TCDM_01713 Calcium-transporting ATPase in Trypanosoma cruzi

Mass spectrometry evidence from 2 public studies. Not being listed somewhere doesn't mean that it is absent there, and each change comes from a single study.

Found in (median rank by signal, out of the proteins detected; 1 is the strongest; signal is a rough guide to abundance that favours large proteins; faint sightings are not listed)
cultured cells — rank 1000 of 3400 (2 studies, 620 to 1400)
cultured cells (Trypanosoma cruzi with Rattus norvegicus) — rank 1200 of 3100 (1 study)

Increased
metacyclic trypomastigotes vs epimastigotes — Trypanosoma cruzi Sylvio X10 metacyclic trypomastigotes purified from culture vs Trypanosoma cruzi Sylvio X10 epimastigotes from axenic culture — 1.7x (n=4)
amastigotes vs epimastigotes — Trypanosoma cruzi Sylvio X10 amastigotes purified from infected H9-C2 cardiomyocyte cultures vs Trypanosoma cruzi Sylvio X10 epimastigotes from axenic culture — 1.3x (n=4)